Title: Hsp70 nucleotide exchange factor FES1 (FES1) in Saccharomyces cerevisiae [P38260]

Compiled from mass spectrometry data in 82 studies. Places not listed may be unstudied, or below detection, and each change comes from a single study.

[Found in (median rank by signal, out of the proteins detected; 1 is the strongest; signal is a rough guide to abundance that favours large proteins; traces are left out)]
colonies	#750 of 2500 (1 study)
cultured cells	#950 of 3200 (75 studies, middle half 710 to 1300)
meiotic cells	#1000 of 2600 (1 study)

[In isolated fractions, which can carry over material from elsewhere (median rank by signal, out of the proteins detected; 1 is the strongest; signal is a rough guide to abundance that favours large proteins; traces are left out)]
cultured cells, nucleus	#500 of 3300 (1 study)
cultured cells, soluble fraction	#580 of 2700 (2 studies, 530 to 630)
cultured cells, cytosol	#600 of 2600 (1 study)

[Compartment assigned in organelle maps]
cytosol	yeast cells

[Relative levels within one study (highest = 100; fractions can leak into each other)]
fractions of cultured cells: whole 100, crude membranes 25, carbonate-washed membranes 11, ER membranes, Rtn1 immunoisolation 5
fractions of cultured cells: cytosol 100, 1,000 g pellet 36, 3,000 g pellet 30, 12,000 g pellet 22, down to 78,000 g pellet 1

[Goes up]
wild-type Saccharomyces cerevisiae cells grown in SCD medium; rpn4 deletion vs wild type, both untreated: 1.9x (n=4)
Saccharomyces cerevisiae cultures (total lysate); 42 °C for 30 min vs 25 °C: 2.9x (n=3)
soluble fraction of Saccharomyces cerevisiae cultures; 37 °C for 30 min vs 25 °C: 2.2x (n=6)
soluble fraction of Saccharomyces cerevisiae cultures; 42 °C for 30 min vs 25 °C: 3.7x (n=6)
soluble fraction of Saccharomyces cerevisiae cultures; 42 °C for 30 min then recovery at 25 °C vs 25 °C: 2.7x (n=3)
soluble fraction of Saccharomyces cerevisiae cultures; 46 °C for 10 min vs 25 °C: 3.1x (n=3)
Saccharomyces cerevisiae cells in culture, treated with bortezomib; heat stress 37 °C for 30 min vs 25 °C, both with bortezomib: 2.3x (n=3)
Saccharomyces cerevisiae cells in culture, treated with bortezomib; heat stress 42 °C for 30 min vs 25 °C, both with bortezomib: 4.7x (n=3)
NP-40-soluble fraction of Saccharomyces cerevisiae cells; Q97-GFP vs Q25-GFP expression for 4.5 h in GAL-Mia40 cells: 1.4x (n=3)
Saccharomyces cerevisiae cells; 42 °C for 60 min vs 25 °C, wild type: 4.3x (n=3)
Saccharomyces cerevisiae cells; 37 °C for 60 min vs 25 °C, wild type: 2.2x (n=2)
Saccharomyces cerevisiae anchor-away strain cells; 42 °C for 30 min vs 25 °C, control strain: 2.7x (n=3)
Saccharomyces cerevisiae BY4741 cells grown in YPD; 41°C for 4 h vs 25°C, in wild-type: 2x (n=3)
high-speed sedimentation fractions of cross-linked lysate of Saccharomyces cerevisiae cells expressing Myc-tagged Tpk3; heat stress (39 C) vs unstressed, supernatant fraction: 4.7x (n=3)
clarified lysate of Saccharomyces cerevisiae BY4742 cells from log-phase culture; desiccated and rehydrated soluble fraction vs total lysate: 1.6x (n=3)
haploid Saccharomyces cerevisiae cells grown in SCD medium; prior heat shock vs no heat shock, 1 h glucose starvation: 4.1x (n=4)
haploid Saccharomyces cerevisiae cells grown in SCD medium; prior heat shock vs no heat shock, 20 h glucose starvation: 3x (n=4)
haploid Saccharomyces cerevisiae cells grown in SCD medium; prior heat shock vs no heat shock, 1 h glucose starvation with antimycin A: 4.5x (n=4)
haploid Saccharomyces cerevisiae cells grown in SCD medium; prior heat shock vs no heat shock, 20 h glucose starvation with antimycin A: 3.8x (n=4)

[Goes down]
Saccharomyces cerevisiae cells; Hsf1 depletion with Msn2/Msn4 deletion vs wild type, at 37 °C for 60 min: 2.4x (n=2)
Saccharomyces cerevisiae cells; Hsf1 depletion with Msn2/Msn4 deletion vs wild type, at 42 °C for 60 min: 4.4x (n=3)
Saccharomyces cerevisiae anchor-away strain cells; Hsf1 depletion with Msn2/Msn4 deletion vs control strain, at 37 °C for 30 min: 1.9x (n=3)
Saccharomyces cerevisiae anchor-away strain cells; Hsf1 depletion with Msn2/Msn4 deletion vs control strain, at 42 °C for 30 min: 2.1x (n=3)

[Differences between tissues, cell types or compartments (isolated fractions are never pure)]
Saccharomyces cerevisiae cells expressing Elo3 bait grown in SCD complete medium; Elo3-isolated ER membranes vs whole cell lysate: 6.8x lower (n=3)
Saccharomyces cerevisiae cells expressing Rtn1 bait grown in SCD complete medium; Rtn1-isolated ER membranes vs whole cell lysate: 6.2x lower (n=3)

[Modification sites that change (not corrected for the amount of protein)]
S12 phosphorylation (P38260): Saccharomyces cerevisiae cells grown in synthetic dextrose complete medium; rapamycin for 1 h vs untreated, in npr1 deletion cells: 1.6x higher (n=3)